**Solanum lycopersicum HSC-2 (Heat shock cognate 70 kDa protein 2)**

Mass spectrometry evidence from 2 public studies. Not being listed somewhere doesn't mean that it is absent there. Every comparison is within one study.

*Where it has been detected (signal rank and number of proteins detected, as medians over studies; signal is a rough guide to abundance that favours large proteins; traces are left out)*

- xylem sap: #89 of 300 (1 study)
- xylem sap (Solanum lycopersicum with Fusarium oxysporum): #100 of 290 (1 study)
- stamen: #1300 of 2100 (1 study)